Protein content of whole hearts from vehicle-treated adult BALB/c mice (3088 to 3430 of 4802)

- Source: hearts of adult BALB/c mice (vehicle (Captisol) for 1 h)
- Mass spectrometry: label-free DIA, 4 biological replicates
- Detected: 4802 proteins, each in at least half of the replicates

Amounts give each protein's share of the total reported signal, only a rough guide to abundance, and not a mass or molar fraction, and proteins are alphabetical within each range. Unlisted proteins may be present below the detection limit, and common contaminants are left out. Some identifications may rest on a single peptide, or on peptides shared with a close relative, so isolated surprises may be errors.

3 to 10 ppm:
Symbol,Protein
1810009N02Rik,Uncharacterized protein
A0A087WQH8,
Abcb6,ATP-binding cassette sub-family B member 6
Abcc8,ATP-binding cassette sub-family C member 8
Abhd5,1-acylglycerol-3-phosphate O-acyltransferase ABHD5
Ablim2,Actin-binding LIM protein 2
Acbd5,Acyl-CoA-binding domain-containing protein 5
Acp2,Lysosomal acid phosphatase
Acss2,"Acetyl-coenzyme A synthetase, cytoplasmic"
Adam10,Disintegrin and metalloproteinase domain-containing protein 10
Adam9,Disintegrin and metalloproteinase domain-containing protein 9
Adprs,ADP-ribosylhydrolase ARH3
Afap1l1,Actin filament-associated protein 1-like 1
Aga,N(4)-(beta-N-acetylglucosaminyl)-L-asparaginase
Agps,"Alkyldihydroxyacetonephosphate synthase, peroxisomal"
Akap6,A-kinase anchor protein 6
Aldh1l1,Cytosolic 10-formyltetrahydrofolate dehydrogenase
Aldh9a1,4-trimethylaminobutyraldehyde dehydrogenase
Alpl,"Alkaline phosphatase, tissue-nonspecific isozyme"
Angel2,Protein angel homolog 2
Ank3,Ankyrin-3
Antkmt,Adenine nucleotide translocase lysine N-methyltransferase
Ap3m1,AP-3 complex subunit mu-1
Ap4s1,AP-4 complex subunit sigma-1
Aqr,RNA helicase aquarius
Arfgap1,ADP-ribosylation factor GTPase-activating protein 1
Arhgdib,Rho GDP-dissociation inhibitor 2
Arpc5,Actin-related protein 2/3 complex subunit 5
Arpc5l,Actin-related protein 2/3 complex subunit 5-like protein
Art1,GPI-linked NAD(P)(+)--arginine ADP-ribosyltransferase 1
Atg9a,Autophagy-related protein 9
Atp23,Mitochondrial inner membrane protease ATP23
Atp5if1,"ATPase inhibitor, mitochondrial"
Atp6v0c,V-type proton ATPase 16 kDa proteolipid subunit c
Atp6v1d,V-type proton ATPase subunit D
Bag5,BAG family molecular chaperone regulator 5
Bcap31,B-cell receptor-associated protein 31
Bclaf1,Bcl-2-associated transcription factor 1
Bin2,Bridging integrator 2
Birc6,Dual E2 ubiquitin-conjugating enzyme/E3 ubiquitin-protein ligase BIRC6
Bles03,UPF0696 protein C11orf68 homolog
Bloc1s2,Biogenesis of lysosome-related organelles complex 1 subunit 2
Bpnt2,"Golgi-resident adenosine 3',5'-bisphosphate 3'-phosphatase"
Brap,BRCA1-associated protein
Brcc3,Lys-63-specific deubiquitinase BRCC36
Bsdc1,BSD domain-containing protein 1
Bst2,Bone marrow stromal antigen 2
Btf3,Transcription factor BTF3
Ca8,Carbonic anhydrase-related protein
Calcoco1,Calcium-binding and coiled-coil domain-containing protein 1
Carhsp1,Calcium-regulated heat stable protein 1
Ccdc25,Coiled-coil domain-containing protein 25
Cd44,CD44 antigen
Cdk2ap1,Cyclin-dependent kinase 2-associated protein 1
Cenpv,Centromere protein V
Cfap69,Cilia- and flagella-associated protein 69
Chmp1a,Charged multivesicular body protein 1a
Chmp5,Charged multivesicular body protein 5
Chpt1,Cholinephosphotransferase 1
Chtop,Chromatin target of PRMT1 protein
Cisd3,"CDGSH iron-sulfur domain-containing protein 3, mitochondrial"
Cnn1,Calponin-1
Cnst,Consortin
COA4,"Cytochrome c oxidase assembly factor 4 homolog, mitochondrial"
Commd3,COMM domain-containing protein 3
Commd5,COMM domain-containing protein 5
Commd6,COMM domain-containing protein 6
Coro7,Coronin-7
Crbn,Protein cereblon
Cryzl1,Quinone oxidoreductase-like protein 1
Csl,Citrate synthase
Csnk2b,Casein kinase II subunit beta
Cstf2,Cleavage stimulation factor subunit 2
Cstf3,Cleavage stimulation factor subunit 3
Ctbp2,C-terminal-binding protein 2
cytb,Cytochrome b
Dab2,Disabled homolog 2
Dcaf8,DDB1- and CUL4-associated factor 8
Dcp1a,mRNA-decapping enzyme 1A
Dcun1d1,DCN1-like protein 1
Ddi2,Protein DDI1 homolog 2
Dennd4b,DENN domain-containing protein 4B
Dgat2,Diacylglycerol O-acyltransferase 2
Dhrs13,Dehydrogenase/reductase SDR family member 13
Dhx15,ATP-dependent RNA helicase DHX15
Dmxl2,DmX-like protein 2
Dnaaf5,Dynein axonemal assembly factor 5
Dnajc10,DnaJ homolog subfamily C member 10
Dpm1,Dolichol-phosphate mannosyltransferase subunit 1
Dpm3,Dolichol-phosphate mannosyltransferase subunit 3
Dpp9,Dipeptidyl peptidase 9
Dpy30,Protein dpy-30 homolog
Dym,Dymeclin
Efnb3,Ephrin-B3
Eif2b3,Translation initiation factor eIF2B subunit gamma
Eif4e3,Eukaryotic translation initiation factor 4E type 3
Eloa,Elongin-A
Elp4,Elongator complex protein 4
Emc1,ER membrane protein complex subunit 1
Emc4,ER membrane protein complex subunit 4
Endod1,Endonuclease domain-containing 1 protein
Epm2aip1,EPM2A-interacting protein 1
Epn2,Epsin 2
Eps15,Epidermal growth factor receptor substrate 15
Ergic1,Endoplasmic reticulum-Golgi intermediate compartment protein 1
Farp1,"FERM, ARHGEF and pleckstrin domain-containing protein 1"
Fbxw8,F-box/WD repeat-containing protein 8
Fhl3,Four and a half LIM domains protein 3
Filip1,Filamin-A-interacting protein 1
Fkbp9,Peptidyl-prolyl cis-trans isomerase FKBP9
Fmo2,Dimethylaniline monooxygenase [N-oxide-forming] 2
Fmod,Fibromodulin
Foxred1,FAD-dependent oxidoreductase domain-containing protein 1
Fyn,Tyrosine-protein kinase Fyn
Gadd45gip1,Large ribosomal subunit protein mL64
Galnt2,Polypeptide N-acetylgalactosaminyltransferase 2
Galt,Galactose-1-phosphate uridylyltransferase
Gca,Grancalcin
Gda,Guanine deaminase
Gfod1,Glucose-fructose oxidoreductase domain-containing protein 1
Gipc1,PDZ domain-containing protein GIPC1
Glrx2,"Glutaredoxin-2, mitochondrial"
Gm6498,glyceraldehyde-3-phosphate dehydrogenase (phosphorylating)
Gmppb,Mannose-1-phosphate guanylyltransferase catalytic subunit beta
Golm1,Golgi membrane protein 1
Gpihbp1,Glycosylphosphatidylinositol-anchored high density lipoprotein-binding protein 1
Hcfc1,Host cell factor 1
Hcls1,Hematopoietic lineage cell-specific protein
Heatr5b,HEAT repeat-containing protein 5B
Hmgcs1,"Hydroxymethylglutaryl-CoA synthase, cytoplasmic"
Hnrnpll,Heterogeneous nuclear ribonucleoprotein L-like
Homer2,Homer protein homolog 2
Hopx,Homeodomain-only protein
Hras,GTPase HRas
Htt,Huntingtin
Hypk,Huntingtin-interacting protein K
Il6st,Interleukin-6 receptor subunit beta
Ilkap,Integrin-linked kinase-associated serine/threonine phosphatase 2C
Ipo11,Importin-11
Isg15,Ubiquitin-like protein ISG15
Kdm1a,Lysine-specific histone demethylase 1A
Kifc3,Kinesin-like protein KIFC3
Lamtor2,Ragulator complex protein LAMTOR2
Lamtor4,Ragulator complex protein LAMTOR4
Lamtor5,Ragulator complex protein LAMTOR5
Large1,Xylosyl- and glucuronyltransferase LARGE1
Lgals9,Galectin-9
Lmtk2,Serine/threonine-protein kinase LMTK2
Lrrc39,Leucine-rich repeat-containing protein 39
Lsm2,U6 snRNA-associated Sm-like protein LSm2
Lsm7,U6 snRNA-associated Sm-like protein LSm7
Luzp1,Leucine zipper protein 1
Lypd8l,EP1
Lyrm1,LYR motif-containing protein 1
Magoh,Protein mago nashi homolog
Magt1,Dolichyl-diphosphooligosaccharide--protein glycosyltransferase subunit MAGT1
Man2c1,Alpha-mannosidase 2C1
Mapk9,Stress-activated protein kinase JNK
Mcrip2,MAPK regulated corepressor interacting protein 2
Meak7,MTOR-associated protein MEAK7
Mettl26,Methyltransferase-like 26
Mfap2,Microfibrillar-associated protein 2
Mgst1,Microsomal glutathione S-transferase 1
Mia3,Transport and Golgi organization protein 1 homolog
Mief1,Mitochondrial dynamics protein MID51
Mien1,Migration and invasion enhancer 1
Mios,GATOR2 complex protein MIOS
Mms19,MMS19 nucleotide excision repair protein homolog
Mocs1,Molybdenum cofactor biosynthesis protein 1
Mpp1,55 kDa erythrocyte membrane protein
Mpp7,MAGUK p55 subfamily member 7
Mrpl49,Large ribosomal subunit protein mL49
Mrpl50,Large ribosomal subunit protein mL50
Mrpl52,Large ribosomal subunit protein mL52
Mrpl57,Large ribosomal subunit protein mL63
Mrps12,Small ribosomal subunit protein uS12m
Mrps16,Small ribosomal subunit protein bS16m
Mrps36,Mitochondrial ribosomal protein S36
Msrb2,"Methionine-R-sulfoxide reductase B2, mitochondrial"
Mt2,Metallothionein-2
Mtg1,Mitochondrial ribosome-associated GTPase 1
Mtif3,"Translation initiation factor IF-3, mitochondrial"
Mtmr3,"Phosphatidylinositol-3,5-bisphosphate 3-phosphatase MTMR3"
Mvb12b,Multivesicular body subunit 12B
Myl11,Myosin regulatory light chain 11
Ncbp2as2,Ncbp2 antisense 2 (head to head)
Nck2,Cytoplasmic protein NCK2
Ncor2,Nuclear receptor corepressor 2
Ndufaf7,"Protein arginine methyltransferase NDUFAF7, mitochondrial"
Nek9,Serine/threonine-protein kinase Nek9
Nfic,Nuclear factor 1 C-type
Nif3l1,NIF3-like protein 1
Nop58,Nucleolar protein 58
Nr3c1,Glucocorticoid receptor
Nt5c,"5'(3')-deoxyribonucleotidase, cytosolic type"
Nudt12,NAD-capped RNA hydrolase NUDT12
Nudt18,8-oxo-dGDP phosphatase NUDT18
Nudt9,"ADP-ribose pyrophosphatase, mitochondrial"
Numb,Protein numb homolog
Nup160,Nuclear pore complex protein Nup160
Nup205,Nucleoporin 205
Odr4,Protein odr-4 homolog
Osgep,tRNA N6-adenosine threonylcarbamoyltransferase
Otud6b,Deubiquitinase OTUD6B
Pacs2,Phosphofurin acidic cluster sorting protein 2
Pafah1b3,Platelet-activating factor acetylhydrolase IB subunit alpha1
Papss1,Bifunctional 3'-phosphoadenosine 5'-phosphosulfate synthase 1
Pbdc1,Protein PBDC1
Pctp,Phosphatidylcholine transfer protein
Pdcl3,Phosducin-like protein 3
Pde3a,"cGMP-inhibited 3',5'-cyclic phosphodiesterase 3A"
Pds5b,Sister chromatid cohesion protein PDS5 homolog B
Phkg1,"Phosphorylase b kinase gamma catalytic chain, skeletal muscle/heart isoform"
Phyh,"Phytanoyl-CoA dioxygenase, peroxisomal"
Pik3c3,Phosphatidylinositol 3-kinase catalytic subunit type 3
Pin4,Peptidyl-prolyl cis-trans isomerase NIMA-interacting 4
Pip4k2a,Phosphatidylinositol 5-phosphate 4-kinase type-2 alpha
Plcg1,"1-phosphatidylinositol 4,5-bisphosphate phosphodiesterase gamma-1"
Plekhf1,Pleckstrin homology domain-containing family F member 1
Plvap,Plasmalemma vesicle-associated protein
Pnn,Pinin
Pofut2,GDP-fucose protein O-fucosyltransferase 2
Polrmt,"DNA-directed RNA polymerase, mitochondrial"
Ppic,Peptidyl-prolyl cis-trans isomerase C
Ppil1,Peptidyl-prolyl cis-trans isomerase-like 1
Ppip5k2,Inositol hexakisphosphate and diphosphoinositol-pentakisphosphate kinase 2
Ppm1f,Protein phosphatase 1F
Ppp1r2,Protein phosphatase inhibitor 2
Ppp3cc,Serine/threonine-protein phosphatase 2B catalytic subunit gamma isoform
Ppp4c,Serine/threonine-protein phosphatase 4 catalytic subunit
Ppp6r2,Serine/threonine-protein phosphatase 6 regulatory subunit 2
Prorsd1,Prolyl-tRNA synthetase associated domain-containing protein 1
Prps2,Ribose-phosphate pyrophosphokinase 2
Prrc2c,Protein PRRC2C
Psmf1,Proteasome inhibitor PI31 subunit
Pstk,L-seryl-tRNA(Sec) kinase
Ptgds,Prostaglandin-H2 D-isomerase
Ptpn2,Tyrosine-protein phosphatase non-receptor type 2
Pxn,Paxillin
Q61933,Myosin heavy chain
Rab3ip,RAB3A interacting protein
Rab8a,Ras-related protein Rab-8A
Rabgap1,Rab GTPase-activating protein 1
Rabgap1l,Rab GTPase-activating protein 1-like
Rai14,Ankycorbin
Rbfox2,RNA binding protein fox-1 homolog 2
Rbm8a,RNA-binding protein 8A
Rbp4,Retinol-binding protein 4
Rbpms2,RNA-binding protein with multiple splicing 2
Rcc1l,RCC1-like G exchanging factor-like protein
Rcsd1,CapZ-interacting protein
Recql,ATP-dependent DNA helicase Q1
Rmdn2,Regulator of microtubule dynamics protein 2
RO60,RNA-binding protein Ro60
Rplp1,Large ribosomal subunit protein P1
Sec24d,"SEC24 homolog D, COPII coat complex component"
Sec31b,Protein transport protein Sec31B
Selenom,Selenoprotein M
Sema4b,Semaphorin-4B
Sephs2,"Selenide, water dikinase 2"
Septin10,Septin-10
Septin9,Septin-9
Setd3,Actin-histidine N-methyltransferase
Sipa1,Signal-induced proliferation-associated protein 1
Skic8,Superkiller complex protein 8
Slain2,SLAIN motif-containing protein 2
Slc25a32,Solute carrier family 25 member 32
Slc27a4,Long-chain fatty acid transport protein 4
Slc3a2,Amino acid transporter heavy chain SLC3A2
Slc4a4,Electrogenic sodium bicarbonate cotransporter 1
Smarcc2,SWI/SNF complex subunit SMARCC2
Sms,Spermine synthase
Smu1,WD40 repeat-containing protein SMU1
Snap29,Synaptosomal-associated protein 29
Snapin,SNARE-associated protein Snapin
Snrpd1,Small nuclear ribonucleoprotein Sm D1
Snu13,NHP2-like protein 1
Spart,Spartin
Spcs1,Signal peptidase complex subunit 1
Spcs2,Signal peptidase complex subunit 2
Spon1,Spondin-1
Srsf5,Serine/arginine-rich splicing factor 5
Stard7,"StAR-related lipid transfer protein 7, mitochondrial"
Steap4,Metalloreductase STEAP4
Stim1,Stromal interaction molecule 1
Strn4,Striatin-4
Stx17,Syntaxin-17
Stxbp1,Syntaxin-binding protein 1
Swap70,Switch-associated protein 70
Syap1,Synapse-associated protein 1
Tacc2,"Transforming, acidic coiled-coil containing protein 2"
Taok3,Serine/threonine-protein kinase TAO3
Tap1,Antigen peptide transporter 1
Tatdn1,Deoxyribonuclease TATDN1
Tax1bp3,Tax1-binding protein 3
Tbc1d5,TBC1 domain family member 5
Timm22,Translocase of inner mitochondrial membrane 22
Timp3,Metalloproteinase inhibitor 3
Tmed3,Transmembrane emp24 domain-containing protein 3
Tmem182,Transmembrane protein 182
Tmem205,Transmembrane protein 205
Tmem242,Transmembrane protein 242
Tmem63b,Mechanosensitive cation channel TMEM63B
Tnpo2,Transportin-2
Tpd52l1,Tumor protein D53
Tpm3-rs7,"Tropomyosin 3, related sequence 7"
Tpmt,Thiopurine S-methyltransferase
Tprg1l,Tumor protein p63-regulated gene 1-like protein
Tra2a,Transformer-2 protein homolog alpha
Trappc2l,Trafficking protein particle complex subunit 2-like protein
Trip12,E3 ubiquitin-protein ligase TRIP12
Trip6,Thyroid receptor-interacting protein 6
Trp53rka,non-specific serine/threonine protein kinase
Tsg101,Tumor susceptibility gene 101 protein
Tsnax,Translin-associated protein X
Ttc23l,Tetratricopeptide repeat protein 23-like
Tubal3,Tubulin alpha chain-like 3
Tubb1,Tubulin beta-1 chain
Tubb3,Tubulin beta-3 chain
U2af1,Splicing factor U2AF 35 kDa subunit
Uaca,Uveal autoantigen with coiled-coil domains and ankyrin repeats
Uba7,Ubiquitin-like modifier-activating enzyme 7
Ubap2,Ubiquitin-associated protein 2
Ube2d1,Ubiquitin-conjugating enzyme E2 D1
Ube2f,NEDD8-conjugating enzyme UBE2F
Ube2g1,Ubiquitin-conjugating enzyme E2 G1
Ube2h,Ubiquitin-conjugating enzyme E2 H
Ube4a,Ubiquitin conjugation factor E4 A
Ubxn4,UBX domain-containing protein 4
Usp7,Ubiquitin carboxyl-terminal hydrolase 7
Vasp,Vasodilator-stimulated phosphoprotein
Vcpip1,Deubiquitinating protein VCPIP1
Vkorc1l1,Vitamin K epoxide reductase complex subunit 1-like protein 1
Vps35l,VPS35 endosomal protein-sorting factor-like
Vps37c,Vacuolar protein sorting-associated protein 37C
Vps41,Vacuolar protein sorting-associated protein 41 homolog
Vps4b,Vacuolar protein sorting-associated protein 4B
Vti1b,Vesicle transport through interaction with t-SNAREs homolog 1B
Wdr26,WD repeat-containing protein 26
Wdr3,WD repeat-containing protein 3
Xirp1,Xin actin-binding repeat-containing protein 1
Yes1,Tyrosine-protein kinase Yes
Yif1b,Protein YIF1B